**BMS1, ribosome biosis factor (BMS1), Gallus gallus**

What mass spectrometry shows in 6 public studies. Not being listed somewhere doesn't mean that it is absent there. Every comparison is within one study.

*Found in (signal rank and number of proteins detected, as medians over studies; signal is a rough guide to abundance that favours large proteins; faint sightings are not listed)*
- bursa of Fabricius (Gallus gallus with Reticuloendotheliosis virus)	#1600 of 5600 (1 study)
- DT40 cells	#1700 of 5100 (2 studies, 1400 to 2000)
- midbrain	#1800 of 5800 (1 study)
- chondrogenic micromass culture	#2200 of 5900 (1 study)

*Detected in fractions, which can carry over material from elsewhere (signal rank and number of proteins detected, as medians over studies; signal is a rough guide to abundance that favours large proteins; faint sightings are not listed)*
- cultured cells, chromosome scaffold	#36 of 300 (1 study)
- DT40 cells, chromatin	#290 of 4200 (1 study)

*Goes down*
- chondrogenic micromass cultures from chicken embryonic limb bud chondroprogenitor cells | day 15 vs day 1 of chondrogenic culture | 1.9-fold (n=3)
- chondrogenic micromass cultures from chicken embryonic limb bud chondroprogenitor cells | day 6 vs day 1 of chondrogenic culture | 2-fold (n=3)